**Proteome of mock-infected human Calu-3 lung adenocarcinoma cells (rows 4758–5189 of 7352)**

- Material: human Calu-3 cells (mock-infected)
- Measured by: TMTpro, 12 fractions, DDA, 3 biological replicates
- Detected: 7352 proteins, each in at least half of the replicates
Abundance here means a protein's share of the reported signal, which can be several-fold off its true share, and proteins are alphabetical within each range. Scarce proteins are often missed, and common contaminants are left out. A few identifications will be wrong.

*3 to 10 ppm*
- AAGAB – Alpha- and gamma-adaptin-binding protein p34 [Q6PD74]
- ABHD6 – Monoacylglycerol lipase ABHD6 [Q9BV23]
- ABR – Active breakpoint cluster region-related protein [Q12979]
- ADA – Adenosine deaminase [P00813]
- ADGRL2 – Adhesion G protein-coupled receptor L2 [O95490]
- AFG2B – ATPase family gene 2 protein homolog B [Q9BVQ7]
- AHCYL2 – Adenosylhomocysteinase 3 [Q96HN2]
- AIDA – Axin interactor, dorsalization-associated protein [Q96BJ3]
- AK6 – Adenylate kinase isoenzyme 6 [Q9Y3D8]
- AKR1C1 – Aldo-keto reductase family 1 member C1 [Q04828]
- ALAD – Delta-aminolevulinic acid dehydratase [P13716]
- ANKRD28 – Serine/threonine-protein phosphatase 6 regulatory ankyrin repeat subunit A [O15084]
- ANKZF1 – tRNA endonuclease ANKZF1 [Q9H8Y5]
- ANXA10 – Annexin A10 [Q9UJ72]
- ARHGAP27 – Rho GTPase-activating protein 27 [Q6ZUM4]
- ARHGAP29 – Rho GTPase-activating protein 29 [Q52LW3]
- ARHGEF18 – Rho guanine nucleotide exchange factor 18 [Q6ZSZ5]
- ARHGEF5 – Rho guanine nucleotide exchange factor 5 [Q12774]
- ARID4A – AT-rich interactive domain-containing protein 4A [P29374]
- ARK2N – Protein ARK2N [Q96B23]
- ARL6IP4 – ADP-ribosylation factor-like protein 6-interacting protein 4 [Q66PJ3]
- ARL8A – ADP-ribosylation factor-like protein 8A [Q96BM9]
- ARRDC1 – Arrestin domain-containing protein 1 [Q8N5I2]
- ATG2A – Autophagy-related protein 2 homolog A [Q2TAZ0]
- ATG5 – Autophagy protein 5 [Q9H1Y0]
- ATP5PF – ATP synthase peripheral stalk subunit F6, mitochondrial [P18859]
- AVL9 – Late secretory pathway protein AVL9 homolog [Q8NBF6]
- B3GLCT – Beta-1,3-glucosyltransferase [Q6Y288]
- B3GNT3 – N-acetyllactosaminide beta-1,3-N-acetylglucosaminyltransferase 3 [Q9Y2A9]
- B4GALT5 – Beta-1,4-galactosyltransferase 5 [O43286]
- B4GAT1 – Beta-1,4-glucuronyltransferase 1 [O43505]
- BCL10 – B-cell lymphoma/leukemia 10 [O95999]
- BET1L – BET1-like protein [Q9NYM9]
- BLM – RecQ-like DNA helicase BLM [P54132]
- BMP2K – BMP-2-inducible protein kinase [Q9NSY1]
- BMPR2 – Bone morphogenetic protein receptor type-2 [Q13873]
- BRAP – BRCA1-associated protein [Q7Z569]
- BRCC3 – Lys-63-specific deubiquitinase BRCC36 [P46736]
- C11orf68 – UPF0696 protein C11orf68 [Q9H3H3]
- C17orf75 – Protein Njmu-R1 [Q9HAS0]
- C2orf72 – Uncharacterized protein C2orf72 [A6NCS6]
- C5orf22 – UPF0489 protein C5orf22 [Q49AR2]
- CAAP1 – Caspase activity and apoptosis inhibitor 1 [Q9H8G2]
- CABIN1 – Calcineurin-binding protein cabin-1 [Q9Y6J0]
- CACUL1 – CDK2-associated and cullin domain-containing protein 1 [Q86Y37]
- CARNMT1 – Carnosine N-methyltransferase [Q8N4J0]
- CARS2 – Probable cysteine--tRNA ligase, mitochondrial [Q9HA77]
- CASP7 – Caspase-7 [P55210]
- CBR3 – Carbonyl reductase [NADPH] 3 [O75828]
- CCDC117 – Coiled-coil domain-containing protein 117 [Q8IWD4]
- CCDC59 – Thyroid transcription factor 1-associated protein 26 [Q9P031]
- CCDC88A – Girdin [Q3V6T2]
- CCDC88C – Protein Daple [Q9P219]
- CCDC90B – Coiled-coil domain-containing protein 90B, mitochondrial [Q9GZT6]
- CCNC – Cyclin-C [P24863]
- CDC34 – Ubiquitin-conjugating enzyme E2 R1 [P49427]
- CDC42BPA – Serine/threonine-protein kinase MRCK alpha [Q5VT25]
- CDC45 – Cell division control protein 45 homolog [O75419]
- CDK2AP1 – Cyclin-dependent kinase 2-associated protein 1 [O14519]
- CDS2 – Phosphatidate cytidylyltransferase 2 [O95674]
- CEACAM1 – Cell adhesion molecule CEACAM1 [P13688]
- CENATAC – Centrosomal AT-AC splicing factor [Q86UT8]
- CHD6 – Chromodomain-helicase-DNA-binding protein 6 [Q8TD26]
- CHEK2 – Serine/threonine-protein kinase Chk2 [O96017]
- CHMP4C – Charged multivesicular body protein 4c [Q96CF2]
- CHPF – Chondroitin sulfate synthase 2 [Q8IZ52]
- CHURC1 – Protein Churchill [Q8WUH1]
- CIC – Protein capicua homolog [Q96RK0]
- CLASRP – CLK4-associating serine/arginine rich protein [Q8N2M8]
- CLDND1 – Claudin domain-containing protein 1 [Q9NY35]
- CLEC16A – Protein CLEC16A [Q2KHT3]
- CLP1 – Polyribonucleotide 5'-hydroxyl-kinase Clp1 [Q92989]
- CLTCL1 – Clathrin heavy chain 2 [P53675]
- CNOT4 – CCR4-NOT transcription complex subunit 4 [O95628]
- CNOT7 – CCR4-NOT transcription complex subunit 7 [Q9UIV1]
- CNPY4 – Protein canopy homolog 4 [Q8N129]
- COBLL1 – Cordon-bleu protein-like 1 [Q53SF7]
- COL5A2 – Collagen alpha-2(V) chain [P05997]
- COQ8A – Atypical kinase COQ8A, mitochondrial [Q8NI60]
- CORO7 – Coronin-7 [P57737]
- CPNE7 – Copine-7 [Q9UBL6]
- CRYZL1 – Quinone oxidoreductase-like protein 1 [O95825]
- CST3 – Cystatin-C [P01034]
- CXXC1 – CXXC-type zinc finger protein 1 [Q9P0U4]
- CZIB – CXXC motif containing zinc binding protein [Q9NWV4]
- DCAF11 – DDB1- and CUL4-associated factor 11 [Q8TEB1]
- DCAF6 – DDB1- and CUL4-associated factor 6 [Q58WW2]
- DCP1A – mRNA-decapping enzyme 1A [Q9NPI6]
- DCTN6 – Dynactin subunit 6 [O00399]
- DCUN1D5 – DCN1-like protein 5 [Q9BTE7]
- DENND10 – DENN domain-containing protein 10 [Q8TCE6]
- DHDDS – Dehydrodolichyl diphosphate synthase complex subunit DHDDS [Q86SQ9]
- DHRS11 – Dehydrogenase/reductase SDR family member 11 [Q6UWP2]
- DIAPH2 – Protein diaphanous homolog 2 [O60879]
- DIAPH3 – Protein diaphanous homolog 3 [Q9NSV4]
- DLGAP5 – Disks large-associated protein 5 [Q15398]
- DMXL1 – DmX-like protein 1 [Q9Y485]
- DNAAF10 – Dynein axonemal assembly factor 10 [Q96MX6]
- DNAJC17 – DnaJ homolog subfamily C member 17 [Q9NVM6]
- DNMT3B – DNA (cytosine-5)-methyltransferase 3B [Q9UBC3]
- DOCK5 – Dedicator of cytokinesis protein 5 [Q9H7D0]
- DOCK6 – Dedicator of cytokinesis protein 6 [Q96HP0]
- DPH1 – 2-(3-amino-3-carboxypropyl)histidine synthase subunit 1 [Q9BZG8]
- DVL2 – Segment polarity protein dishevelled homolog DVL-2 [O14641]
- EDEM2 – ER degradation-enhancing alpha-mannosidase-like protein 2 [Q9BV94]
- EIF1AD – Probable RNA-binding protein EIF1AD [Q8N9N8]
- EIF2AK4 – eIF-2-alpha kinase GCN2 [Q9P2K8]
- EIF2D – Eukaryotic translation initiation factor 2D [P41214]
- EIF4ENIF1 – Eukaryotic translation initiation factor 4E transporter [Q9NRA8]
- ELMO2 – Engulfment and cell motility protein 2 [Q96JJ3]
- ELMO3 – Engulfment and cell motility protein 3 [Q96BJ8]
- EMILIN2 – EMILIN-2 [Q9BXX0]
- EML2 – Echinoderm microtubule-associated protein-like 2 [O95834]
- EMSY – BRCA2-interacting transcriptional repressor EMSY [Q7Z589]
- ENO2 – Gamma-enolase [P09104]
- EPM2AIP1 – EPM2A-interacting protein 1 [Q7L775]
- ERCC4 – DNA repair endonuclease XPF [Q92889]
- ETNK1 – Ethanolamine kinase 1 [Q9HBU6]
- FAIM – Fas apoptotic inhibitory molecule 1 [Q9NVQ4]
- FAM111B – Serine protease FAM111B [Q6SJ93]
- FAM114A1 – Protein NOXP20 [Q8IWE2]
- FAM118B – Protein FAM118B [Q9BPY3]
- FAM151A – Protein FAM151A [Q8WW52]
- FAM169A – Soluble lamin-associated protein of 75 kDa [Q9Y6X4]
- FAM32A – Protein FAM32A [Q9Y421]
- FAM98C – Protein FAM98C [Q17RN3]
- FAR2 – Fatty acyl-CoA reductase 2 [Q96K12]
- FBXO11 – F-box only protein 11 [Q86XK2]
- FBXO28 – F-box only protein 28 [Q9NVF7]
- FBXO38 – F-box only protein 38 [Q6PIJ6]
- FBXO7 – F-box only protein 7 [Q9Y3I1]
- FBXW11 – F-box/WD repeat-containing protein 11 [Q9UKB1]
- FERMT1 – Fermitin family homolog 1 [Q9BQL6]
- FHL3 – Four and a half LIM domains protein 3 [Q13643]
- FKBP7 – Peptidyl-prolyl cis-trans isomerase FKBP7 [Q9Y680]
- FRYL – Protein furry homolog-like [O94915]
- GATD1 – Glutamine amidotransferase-like class 1 domain-containing protein 1 [Q8NB37]
- GBE1 – 1,4-alpha-glucan-branching enzyme [Q04446]
- GEMIN6 – Gem-associated protein 6 [Q8WXD5]
- GINS3 – DNA replication complex GINS protein PSF3 [Q9BRX5]
- GK5 – Glycerol kinase 5 [Q6ZS86]
- GLB1L2 – Beta-galactosidase-1-like protein 2 [Q8IW92]
- GLRX – Glutaredoxin-1 [P35754]
- GLTP – Glycolipid transfer protein [Q9NZD2]
- GNB1L – Guanine nucleotide-binding protein subunit beta-like protein 1 [Q9BYB4]
- GPALPP1 – GPALPP motifs-containing protein 1 [Q8IXQ4]
- GPATCH11 – G patch domain-containing protein 11 [Q8N954]
- GRAMD4 – GRAM domain-containing protein 4 [Q6IC98]
- GRPEL2 – GrpE protein homolog 2, mitochondrial [Q8TAA5]
- GSDMA – Gasdermin-A [Q96QA5]
- GSPT2 – Eukaryotic peptide chain release factor GTP-binding subunit ERF3B [Q8IYD1]
- GTF2A1 – Transcription initiation factor IIA subunit 1 [P52655]
- GYG2 – Glycogenin-2 [O15488]
- GYS2 – Glycogen [starch] synthase, liver [P54840]
- H2BC12 – Histone H2B type 1-K [O60814]
- HDAC7 – Histone deacetylase 7 [Q8WUI4]
- HEATR5A – HEAT repeat-containing protein 5A [Q86XA9]
- HEATR5B – HEAT repeat-containing protein 5B [Q9P2D3]
- HELZ – Probable helicase with zinc finger domain [P42694]
- HPF1 – Histone PARylation factor 1 [Q9NWY4]
- HPS5 – BLOC-2 complex member HPS5 [Q9UPZ3]
- HSPA1L – Heat shock 70 kDa protein 1-like [P34931]
- IAH1 – Isoamyl acetate-hydrolyzing esterase 1 homolog [Q2TAA2]
- IFIT2 – Interferon-induced protein with tetratricopeptide repeats 2 [P09913]
- IFIT5 – Interferon-induced protein with tetratricopeptide repeats 5 [Q13325]
- IFT25 – Intraflagellar transport protein 25 homolog [Q9Y547]
- IGF2 – Insulin-like growth factor 2 [P01344]
- IGFBP2 – Insulin-like growth factor-binding protein 2 [P18065]
- IMPDH1 – Inosine-5'-monophosphate dehydrogenase 1 [P20839]
- IMUP – Immortalization up-regulated protein [Q9GZP8]
- ING1 – Inhibitor of growth protein 1 [Q9UK53]
- INO80C – INO80 complex subunit C [Q6PI98]
- INTS2 – Integrator complex subunit 2 [Q9H0H0]
- INTS8 – Integrator complex subunit 8 [Q75QN2]
- ITPK1 – Inositol-tetrakisphosphate 1-kinase [Q13572]
- JPH1 – Junctophilin-1 [Q9HDC5]
- KCMF1 – E3 ubiquitin-protein ligase KCMF1 [Q9P0J7]
- KCT2 – Keratinocyte-associated transmembrane protein 2 [Q8NC54]
- KHDC4 – KH homology domain-containing protein 4 [Q7Z7F0]
- KIF20B – Kinesin-like protein KIF20B [Q96Q89]
- KLHL36 – Kelch-like protein 36 [Q8N4N3]
- KMT2D – Histone-lysine N-methyltransferase 2D [O14686]
- KNSTRN – Small kinetochore-associated protein [Q9Y448]
- KSR1 – Kinase suppressor of Ras 1 [Q8IVT5]
- KYNU – Kynureninase [Q16719]
- LAMA4 – Laminin subunit alpha-4 [Q16363]
- LAMTOR4 – Ragulator complex protein LAMTOR4 [Q0VGL1]
- LANCL1 – Glutathione S-transferase LANCL1 [O43813]
- LGALS2 – Galectin-2 [P05162]
- LIPT2 – Octanoyl-[acyl-carrier-protein]:protein N-octanoyltransferase LIPT2, mitochondrial [A6NK58]
- LNPK – Endoplasmic reticulum junction formation protein lunapark [Q9C0E8]
- LPCAT4 – Lysophospholipid acyltransferase LPCAT4 [Q643R3]
- LRRC57 – Leucine-rich repeat-containing protein 57 [Q8N9N7]
- LRRC8E – Volume-regulated anion channel subunit LRRC8E [Q6NSJ5]
- LTBR – Tumor necrosis factor receptor superfamily member 3 [P36941]
- LXN – Latexin [Q9BS40]
- LYPD3 – Ly6/PLAUR domain-containing protein 3 [O95274]
- MADD – MAP kinase-activating death domain protein [Q8WXG6]
- MAGED1 – Melanoma-associated antigen D1 [Q9Y5V3]
- MARCHF5 – E3 ubiquitin-protein ligase MARCHF5 [Q9NX47]
- MASTL – Serine/threonine-protein kinase greatwall [Q96GX5]
- MCRS1 – Microspherule protein 1 [Q96EZ8]
- MCUR1 – Mitochondrial calcium uniporter regulator 1 [Q96AQ8]
- MDK – Midkine [P21741]
- ME3 – NADP-dependent malic enzyme, mitochondrial [Q16798]
- MELTF – Melanotransferrin [P08582]
- MEMO1 – Protein MEMO1 [Q9Y316]
- MERTK – Tyrosine-protein kinase Mer [Q12866]
- METTL16 – RNA N(6)-adenosine-methyltransferase METTL16 [Q86W50]
- MGA – MAX gene-associated protein [Q8IWI9]
- MGRN1 – E3 ubiquitin-protein ligase MGRN1 [O60291]
- MKRN2 – E3 ubiquitin-protein ligase makorin-2 [Q9H000]
- MON1B – Vacuolar fusion protein MON1 homolog B [Q7L1V2]
- MPG – DNA-3-methyladenine glycosylase [P29372]
- MPZL1 – Myelin protein zero-like protein 1 [O95297]
- MRI1 – Methylthioribose-1-phosphate isomerase [Q9BV20]
- MRPS14 – Small ribosomal subunit protein uS14m [O60783]
- MSRA – Mitochondrial peptide methionine sulfoxide reductase [Q9UJ68]
- MT-ND2 – NADH-ubiquinone oxidoreductase chain 2 [P03891]
- MT-ND4 – NADH-ubiquinone oxidoreductase chain 4 [P03905]
- MTARC2 – Mitochondrial amidoxime reducing component 2 [Q969Z3]
- MTHFSD – Methenyltetrahydrofolate synthase domain-containing protein [Q2M296]
- MTMR9 – Myotubularin-related protein 9 [Q96QG7]
- MYL9 – Myosin regulatory light polypeptide 9 [P24844]
- MYO9B – Unconventional myosin-IXb [Q13459]
- MYRF – Myelin regulatory factor [Q9Y2G1]
- N4BP1 – NEDD4-binding protein 1 [O75113]
- NAB2 – NGFI-A-binding protein 2 [Q15742]
- NCDN – Neurochondrin [Q9UBB6]
- NCKIPSD – NCK-interacting protein with SH3 domain [Q9NZQ3]
- NCOA3 – Nuclear receptor coactivator 3 [Q9Y6Q9]
- NCOA6 – Nuclear receptor coactivator 6 [Q14686]
- NDUFB8 – NADH dehydrogenase [ubiquinone] 1 beta subcomplex subunit 8, mitochondrial [O95169]
- NECAP1 – Adaptin ear-binding coat-associated protein 1 [Q8NC96]
- NFAT5 – Nuclear factor of activated T-cells 5 [O94916]
- NGRN – Neugrin [Q9NPE2]
- NID1 – Nidogen-1 [P14543]
- NMI – N-myc-interactor [Q13287]
- NOPCHAP1 – NOP protein chaperone 1 [Q8N5I9]
- NOTCH2 – Neurogenic locus notch homolog protein 2 [Q04721]
- NPNT – Nephronectin [Q6UXI9]
- NRDE2 – Nuclear exosome regulator NRDE2 [Q9H7Z3]
- NTMT1 – N-terminal Xaa-Pro-Lys N-methyltransferase 1 [Q9BV86]
- NUDT4B – Diphosphoinositol polyphosphate phosphohydrolase NUDT4B [A0A024RBG1]
- OBSL1 – Obscurin-like protein 1 [O75147]
- OSBPL1A – Oxysterol-binding protein-related protein 1 [Q9BXW6]
- OTUD7B – OTU domain-containing protein 7B [Q6GQQ9]
- OTULIN – Ubiquitin thioesterase otulin [Q96BN8]
- OXNAD1 – Oxidoreductase NAD-binding domain-containing protein 1 [Q96HP4]
- PANK4 – 4'-phosphopantetheine phosphatase [Q9NVE7]
- PATZ1 – POZ-, AT hook-, and zinc finger-containing protein 1 [Q9HBE1]
- PDE4DIP – Myomegalin [Q5VU43]
- PDK3 – [Pyruvate dehydrogenase (acetyl-transferring)] kinase isozyme 3, mitochondrial [Q15120]
- PDXP – Chronophin [Q96GD0]
- PEX1 – Peroxisomal ATPase PEX1 [O43933]
- PFDN6 – Prefoldin subunit 6 [O15212]
- PHACTR4 – Phosphatase and actin regulator 4 [Q8IZ21]
- PHAX – Phosphorylated adapter RNA export protein [Q9H814]
- PHF23 – PHD finger protein 23 [Q9BUL5]
- PHKA2 – Phosphorylase b kinase regulatory subunit alpha, liver isoform [P46019]
- PHLDA2 – Pleckstrin homology-like domain family A member 2 [Q53GA4]
- PHPT1 – 14 kDa phosphohistidine phosphatase [Q9NRX4]
- PIGA – Phosphatidylinositol N-acetylglucosaminyltransferase subunit A [P37287]
- PIGR – Polymeric immunoglobulin receptor [P01833]
- PIH1D1 – PIH1 domain-containing protein 1 [Q9NWS0]
- PIK3R1 – Phosphatidylinositol 3-kinase regulatory subunit alpha [P27986]
- PKN1 – Serine/threonine-protein kinase N1 [Q16512]
- PLA2G15 – Lysosomal phospholipase A and acyltransferase [Q8NCC3]
- PLAUR – Urokinase plasminogen activator surface receptor [Q03405]
- PLCH1 – 1-phosphatidylinositol 4,5-bisphosphate phosphodiesterase eta-1 [Q4KWH8]
- PLD1 – Phospholipase D1 [Q13393]
- PLEK2 – Pleckstrin-2 [Q9NYT0]
- PLXNA3 – Plexin-A3 [P51805]
- PMF1 – Polyamine-modulated factor 1 [Q6P1K2]
- POLA1 – DNA polymerase alpha catalytic subunit [P09884]
- POMGNT1 – Protein O-linked-mannose beta-1,2-N-acetylglucosaminyltransferase 1 [Q8WZA1]
- POP7 – Ribonuclease P protein subunit p20 [O75817]
- POTEJ – POTE ankyrin domain family member J [P0CG39]
- PPIP5K2 – Inositol hexakisphosphate and diphosphoinositol-pentakisphosphate kinase 2 [O43314]
- PPM1F – Protein phosphatase 1F [P49593]
- PPP1CC – Serine/threonine-protein phosphatase PP1-gamma catalytic subunit [P36873]
- PPP1R12C – Protein phosphatase 1 regulatory subunit 12C [Q9BZL4]
- PPP1R14B – Protein phosphatase 1 regulatory subunit 14B [Q96C90]
- PPP2R5C – Serine/threonine-protein phosphatase 2A 56 kDa regulatory subunit gamma isoform [Q13362]
- PPT2 – Lysosomal thioesterase PPT2 [Q9UMR5]
- PRMT3 – Protein arginine N-methyltransferase 3 [O60678]
- PROSER2 – Proline and serine-rich protein 2 [Q86WR7]
- PRSS3 – Trypsin-3 [P35030]
- PTPN12 – Tyrosine-protein phosphatase non-receptor type 12 [Q05209]
- PTRHD1 – Putative peptidyl-tRNA hydrolase PTRHD1 [Q6GMV3]
- PUS7L – Pseudouridylate synthase PUS7L [Q9H0K6]
- PUSL1 – tRNA pseudouridine synthase-like 1 [Q8N0Z8]
- PWWP2A – PWWP domain-containing protein 2A [Q96N64]
- RAB15 – Ras-related protein Rab-15 [P59190]
- RAB33B – Ras-related protein Rab-33B [Q9H082]
- RAB3IP – Rab-3A-interacting protein [Q96QF0]
- RABEP2 – Rab GTPase-binding effector protein 2 [Q9H5N1]
- RAD18 – E3 ubiquitin-protein ligase RAD18 [Q9NS91]
- RAPGEF6 – Rap guanine nucleotide exchange factor 6 [Q8TEU7]
- RB1CC1 – RB1-inducible coiled-coil protein 1 [Q8TDY2]
- RBBP9 – Serine hydrolase RBBP9 [O75884]
- REL – Proto-oncogene c-Rel [Q04864]
- REPIN1 – DNA-binding protein REPIN1 [Q9BWE0]
- RETREG2 – Reticulophagy regulator 2 [Q8NC44]
- RFX1 – MHC class II regulatory factor RFX1 [P22670]
- RICTOR – Rapamycin-insensitive companion of mTOR [Q6R327]
- RLF – Zinc finger protein Rlf [Q13129]
- RMC1 – Regulator of MON1-CCZ1 complex [Q96DM3]
- RMND5A – E3 ubiquitin-protein transferase RMND5A [Q9H871]
- RNASEH1 – Ribonuclease H1 [O60930]
- RNF25 – E3 ubiquitin-protein ligase RNF25 [Q96BH1]
- RPAP1 – RNA polymerase II-associated protein 1 [Q9BWH6]
- RPP40 – Ribonuclease P protein subunit p40 [O75818]
- RPUSD3 – Mitochondrial mRNA pseudouridine synthase RPUSD3 [Q6P087]
- RRN3 – RNA polymerase I-specific transcription initiation factor RRN3 [Q9NYV6]
- RRP36 – Ribosomal RNA processing protein 36 homolog [Q96EU6]
- RSBN1L – Lysine-specific demethylase RSBN1L [Q6PCB5]
- RSPRY1 – RING finger and SPRY domain-containing protein 1 [Q96DX4]
- RUFY2 – RUN and FYVE domain-containing protein 2 [Q8WXA3]
- RUNX1 – Runt-related transcription factor 1 [Q01196]
- RXRA – Retinoic acid receptor RXR-alpha [P19793]
- S100A8 – Protein S100-A8 [P05109]
- SELENOO – Protein adenylyltransferase SelO, mitochondrial [Q9BVL4]
- SENP2 – Sentrin-specific protease 2 [Q9HC62]
- SERINC1 – Serine incorporator 1 [Q9NRX5]
- SERPING1 – Plasma protease C1 inhibitor [P05155]
- SETDB1 – Histone-lysine N-methyltransferase SETDB1 [Q15047]
- SFXN5 – Sideroflexin-5 [Q8TD22]
- SGSH – N-sulphoglucosamine sulphohydrolase [P51688]
- SH3BP4 – SH3 domain-binding protein 4 [Q9P0V3]
- SHANK2 – SH3 and multiple ankyrin repeat domains protein 2 [Q9UPX8]
- SHC1 – SHC-transforming protein 1 [P29353]
- SKA1 – SKA complex subunit 1 [Q96BD8]
- SLAIN2 – SLAIN motif-containing protein 2 [Q9P270]
- SLC25A40 – Mitochondrial glutathione transporter SLC25A40 [Q8TBP6]
- SLC30A6 – Zinc transporter 6 [Q6NXT4]
- SLC30A9 – Proton-coupled zinc antiporter SLC30A9, mitochondrial [Q6PML9]
- SLC39A11 – Zinc transporter ZIP11 [Q8N1S5]
- SLC7A6 – Y+L amino acid transporter 2 [Q92536]
- SLCO4A1 – Solute carrier organic anion transporter family member 4A1 [Q96BD0]
- SLX9 – Ribosome biogenesis protein SLX9 homolog [Q9NSI2]
- SMAD3 – Mothers against decapentaplegic homolog 3 [P84022]
- SMARCAL1 – SWI/SNF-related matrix-associated actin-dependent regulator of chromatin subfamily A-like protein 1 [Q9NZC9]
- SMG8 – Nonsense-mediated mRNA decay factor SMG8 [Q8ND04]
- SMPD1 – Sphingomyelin phosphodiesterase [P17405]
- SP140L – Nuclear body protein SP140-like protein [Q9H930]
- SPAG1 – Sperm-associated antigen 1 [Q07617]
- SPNS1 – Protein spinster homolog 1 [Q9H2V7]
- SREBF2 – Sterol regulatory element-binding protein 2 [Q12772]
- STAM2 – Signal transducing adapter molecule 2 [O75886]
- STAP2 – Signal-transducing adaptor protein 2 [Q9UGK3]
- STARD9 – StAR-related lipid transfer protein 9 [Q9P2P6]
- STEEP1 – STING ER exit protein [Q9H5V9]
- STIM2 – Stromal interaction molecule 2 [Q9P246]
- STX17 – Syntaxin-17 [P56962]
- SUMO2 – Small ubiquitin-related modifier 2 [P61956]
- SUPT7L – STAGA complex 65 subunit gamma [O94864]
- SYNGR1 – Synaptogyrin-1 [O43759]
- TAF7 – Transcription initiation factor TFIID subunit 7 [Q15545]
- TAX1BP3 – Tax1-binding protein 3 [O14907]
- TBCC – Tubulin-specific chaperone C [Q15814]
- TBP – TATA-box-binding protein [P20226]
- TDP1 – Tyrosyl-DNA phosphodiesterase 1 [Q9NUW8]
- TEAD1 – Transcriptional enhancer factor TEF-1 [P28347]
- TEAD3 – Transcriptional enhancer factor TEF-5 [Q99594]
- TEX2 – Testis-expressed protein 2 [Q8IWB9]
- THAP12 – 52 kDa repressor of the inhibitor of the protein kinase [O43422]
- THUMPD3 – tRNA (guanine(6)-N(2))-methyltransferase THUMP3 [Q9BV44]
- TIMM10 – Mitochondrial import inner membrane translocase subunit Tim10 [P62072]
- TIMM17A – Mitochondrial import inner membrane translocase subunit Tim17-A [Q99595]
- TIMM8B – Mitochondrial import inner membrane translocase subunit Tim8 B [Q9Y5J9]
- TLCD4 – TLC domain-containing protein 4 [Q96MV1]
- TM7SF3 – Transmembrane 7 superfamily member 3 [Q9NS93]
- TMEM126B – Complex I assembly factor TMEM126B, mitochondrial [Q8IUX1]
- TMEM167A – Protein kish-A [Q8TBQ9]
- TMEM238 – Transmembrane protein 238 [C9JI98]
- TMEM63B – Mechanosensitive cation channel TMEM63B [Q5T3F8]
- TMUB2 – Transmembrane and ubiquitin-like domain-containing protein 2 [Q71RG4]
- TNIK – TRAF2 and NCK-interacting protein kinase [Q9UKE5]
- TOM1L2 – TOM1-like protein 2 [Q6ZVM7]
- TP53BP2 – Apoptosis-stimulating of p53 protein 2 [Q13625]
- TPK1 – Thiamine pyrophosphokinase 1 [Q9H3S4]
- TRADD – Tumor necrosis factor receptor type 1-associated DEATH domain protein [Q15628]
- TRAPPC1 – Trafficking protein particle complex subunit 1 [Q9Y5R8]
- TRIM21 – E3 ubiquitin-protein ligase TRIM21 [P19474]
- TRMU – Mitochondrial tRNA-specific 2-thiouridylase 1 [O75648]
- TSC2 – Tuberin [P49815]
- TSPAN15 – Tetraspanin-15 [O95858]
- TSR3 – 18S rRNA aminocarboxypropyltransferase [Q9UJK0]
- TUFT1 – Tuftelin [Q9NNX1]
- TXNDC11 – Thioredoxin domain-containing protein 11 [Q6PKC3]
- TYSND1 – Peroxisomal leader peptide-processing protease [Q2T9J0]
- TYW1 – S-adenosyl-L-methionine-dependent tRNA 4-demethylwyosine synthase TYW1 [Q9NV66]
- UBE2H – Ubiquitin-conjugating enzyme E2 H [P62256]
- UBE2J2 – Ubiquitin-conjugating enzyme E2 J2 [Q8N2K1]
- UBE2T – Ubiquitin-conjugating enzyme E2 T [Q9NPD8]
- UBXN6 – UBX domain-containing protein 6 [Q9BZV1]
- UCK2 – Uridine-cytidine kinase 2 [Q9BZX2]
- UGCG – Ceramide glucosyltransferase [Q16739]
- UPF3B – Regulator of nonsense transcripts 3B [Q9BZI7]
- URI1 – Unconventional prefoldin RPB5 interactor 1 [O94763]
- USF1 – Upstream stimulatory factor 1 [P22415]
- USP18 – Ubl carboxyl-terminal hydrolase 18 [Q9UMW8]
- USP6NL – USP6 N-terminal-like protein [Q92738]
- VMP1 – Vacuole membrane protein 1 [Q96GC9]
- VPS39 – Vam6/Vps39-like protein [Q96JC1]
- VPS50 – Syndetin [Q96JG6]
- WASH2P – WAS protein family homolog 2 [Q6VEQ5]
- WDR37 – WD repeat-containing protein 37 [Q9Y2I8]
- WDR4 – tRNA (guanine-N(7)-)-methyltransferase non-catalytic subunit WDR4 [P57081]
- WDR59 – GATOR2 complex protein WDR59 [Q6PJI9]
- WDR7 – WD repeat-containing protein 7 [Q9Y4E6]
- WDR73 – Integrator complex assembly factor WDR73 [Q6P4I2]
- WDSUB1 – WD repeat, SAM and U-box domain-containing protein 1 [Q8N9V3]
- ZBTB2 – Zinc finger and BTB domain-containing protein 2 [Q8N680]
- ZC3H8 – Zinc finger CCCH domain-containing protein 8 [Q8N5P1]
- ZC3HAV1L – Zinc finger CCCH-type antiviral protein 1-like [Q96H79]
- ZCCHC9 – Zinc finger CCHC domain-containing protein 9 [Q8N567]
- ZDHHC20 – Palmitoyltransferase ZDHHC20 [Q5W0Z9]
- ZFHX3 – Zinc finger homeobox protein 3 [Q15911]
- ZFP36L2 – mRNA decay activator protein ZFP36L2 [P47974]
- ZFP91 – E3 ubiquitin-protein ligase ZFP91 [Q96JP5]
- ZHX3 – Zinc fingers and homeoboxes protein 3 [Q9H4I2]
- ZNF22 – Zinc finger protein 22 [P17026]
- ZNF281 – Zinc finger protein 281 [Q9Y2X9]
- ZNF346 – Zinc finger protein 346 [Q9UL40]
- ZNF428 – Zinc finger protein 428 [Q96B54]
- ZNF444 – Zinc finger protein 444 [Q8N0Y2]
- ZNF579 – Zinc finger protein 579 [Q8NAF0]
- ZNF644 – Zinc finger protein 644 [Q9H582]
- ZNF652 – Zinc finger protein 652 [Q9Y2D9]
- ZWILCH – Protein zwilch homolog [Q9H900]